Title: Poly(A) RNA polymerase mitochondrial-like central palm domain-containing protein (5564549) in Aedes aegypti

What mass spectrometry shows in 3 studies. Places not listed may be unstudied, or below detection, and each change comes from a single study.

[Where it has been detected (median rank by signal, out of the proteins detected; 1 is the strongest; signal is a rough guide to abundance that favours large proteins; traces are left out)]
- Aag-2 cells (Aedes aegypti with Chikungunya virus); rank 100 of 1300 (1 study)
- Aag-2 cells; rank 130 of 1400 (1 study)
- testis (Aedes aegypti with Wolbachia pipientis); rank 790 of 2400 (1 study)
- midgut; rank 1600 of 2900 (1 study)

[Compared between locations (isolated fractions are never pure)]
- early embryo vs testis, in Aedes aegypti: quantified only in testis (n=3)